# Bos taurus KIF12 (Protein AMBP)

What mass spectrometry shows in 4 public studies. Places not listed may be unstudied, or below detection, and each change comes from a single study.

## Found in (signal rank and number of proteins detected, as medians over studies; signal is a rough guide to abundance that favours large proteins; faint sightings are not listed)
blood plasma	rank 61 of 260 (1 study)
blastocyst	rank 1300 of 2300 (1 study)

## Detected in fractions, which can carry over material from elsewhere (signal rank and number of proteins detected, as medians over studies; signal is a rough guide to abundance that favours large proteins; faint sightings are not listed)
ovarian cortex, decellularized extracellular matrix	rank 100 of 1900 (1 study)
ovarian medulla, decellularized extracellular matrix	rank 180 of 2200 (1 study)
oviduct, decellularized extracellular matrix	rank 260 of 2500 (1 study)
bone, guanidine HCl extract	rank 150 of 620 (1 study)
endometrium, decellularized extracellular matrix	rank 380 of 1900 (1 study)

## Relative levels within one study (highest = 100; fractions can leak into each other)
ovarian cortex decellularized extracellular matrix 100, ovarian medulla decellularized extracellular matrix 33, oviduct decellularized extracellular matrix 25, endometrium decellularized extracellular matrix 16

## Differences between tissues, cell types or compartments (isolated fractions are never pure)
ovarian cortex vs ovarian medulla, in Bos taurus decellularized extracellular matrix: 2.1× higher (n=10)